EHD2 EH domain-containing protein 2, Arabidopsis thaliana [B3LF48]

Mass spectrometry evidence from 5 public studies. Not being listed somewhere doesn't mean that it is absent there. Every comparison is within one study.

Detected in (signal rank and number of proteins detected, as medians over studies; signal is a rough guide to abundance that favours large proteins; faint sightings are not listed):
- mature pollen	#1500 of 3700 (1 study)
- cell suspension culture	#1900 of 4800 (1 study)
- cultured cells	#1600 of 3500 (1 study)
- whole plant	#6700 of 10000 (1 study)

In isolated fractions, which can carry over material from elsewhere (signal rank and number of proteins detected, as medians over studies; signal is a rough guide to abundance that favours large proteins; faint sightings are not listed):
- cultured cells, clathrin-coated vesicles	#63 of 3400 (1 study)

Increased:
- phosphate vs phosphate-starved — Arabidopsis thaliana suspension cell cultures — 2x (n=4)
- phosphate vs phosphite — Arabidopsis thaliana suspension cell cultures — 2x (n=4)